lptH, Lipopolysaccharide export system protein LptH, Pseudomonas aeruginosa

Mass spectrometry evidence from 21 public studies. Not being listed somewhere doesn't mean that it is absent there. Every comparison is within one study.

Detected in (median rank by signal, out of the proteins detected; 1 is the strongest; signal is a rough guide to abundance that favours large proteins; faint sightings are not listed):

cultured cells (Pseudomonas aeruginosa with Pseudomonas phage phiKZ); rank 360 of 3000 (2 studies, 330 to 400)
cultured cells (Pseudomonas aeruginosa with Pseudomonas phage WCHPA-P1); rank 410 of 3400 (1 study)
intracellular in epithelial cells (Pseudomonas aeruginosa with Homo sapiens); rank 470 of 4200 (1 study)
cultured cells; rank 480 of 2300 (13 studies, middle half 280 to 660)
cultured cells (Pseudomonas aeruginosa with Achromobacter xylosoxidans); rank 500 of 840 (1 study)

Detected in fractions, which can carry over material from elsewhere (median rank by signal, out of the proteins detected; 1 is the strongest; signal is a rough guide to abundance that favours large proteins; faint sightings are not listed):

cultured cells, membranes; rank 130 of 3600 (1 study)
cultured cells, cell surface; rank 240 of 930 (1 study)
cultured cells, extracellular vesicles; rank 380 of 1500 (2 studies, 270 to 480)
cultured cells, soluble fraction; rank 540 of 2200 (1 study)

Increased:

carbenicillin (4 h) vs untreated 4 h control — Pseudomonas aeruginosa clinical isolate LESB58 grown in cation-adjusted Mueller-Hinton broth — 1.7-fold (n=4)

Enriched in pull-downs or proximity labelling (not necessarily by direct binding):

heme probe IW02 vs DMSO — probe-labelled, biotin-enriched proteins from Pseudomonas aeruginosa PAO1 cells — quantified only in probe IW02 (n=4)